Caenorhabditis elegans asna-1 (ATPase asna-1)

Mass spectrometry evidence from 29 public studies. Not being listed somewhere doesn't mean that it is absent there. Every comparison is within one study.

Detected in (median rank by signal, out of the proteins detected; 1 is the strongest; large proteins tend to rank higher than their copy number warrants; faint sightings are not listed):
whole body — rank 900 of 5100 (7 studies, 530 to 1700)
L4 larva — rank 830 of 3800 (2 studies, 760 to 900)
embryo — rank 600 of 1900 (1 study)
dauer larva — rank 890 of 3100 (1 study)
whole organism — rank 1000 of 4100 (6 studies, 870 to 1300)
whole animal — rank 1100 of 4300 (5 studies, 300 to 2100)
larva — rank 950 of 3300 (1 study)
gonad — rank 950 of 2500 (1 study)
intestine — rank 880 of 2100 (1 study)
whole worm — rank 800 of 1400 (1 study)
adult worm — rank 1100 of 2100 (1 study)
young adult — rank 1900 of 5200 (2 studies, 1600 to 2300)
gravid adult — rank 1800 of 3400 (1 study)

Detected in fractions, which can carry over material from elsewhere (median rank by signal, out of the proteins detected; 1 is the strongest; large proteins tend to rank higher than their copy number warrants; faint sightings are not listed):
L4 larva, mitochondria — rank 540 of 5900 (1 study)
whole animal, insoluble fraction — rank 870 of 3900 (1 study)
whole-animal lysate, soluble fraction — rank 990 of 4000 (1 study)